Title: FA 29:0

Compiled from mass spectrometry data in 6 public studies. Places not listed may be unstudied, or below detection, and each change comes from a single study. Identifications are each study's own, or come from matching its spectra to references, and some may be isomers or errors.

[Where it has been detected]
ear skin (Mus musculus)  2 studies
fruit (Fragaria x ananassa)  1 study
whole body (Haemonchus contortus)  1 study
feces (Homo sapiens)  1 study
leaf (Lactuca sativa)  1 study
fruit (Malus domestica)  1 study
adrenal gland (Mus musculus)  1 study
feces (Mus musculus)  1 study
liver (Mus musculus)  1 study
leaf (Ocimum basilicum)  1 study

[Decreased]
Spade vs wild type at 10 weeks, in ear skin of mice at 10 weeks of age: 2.4x (n=3)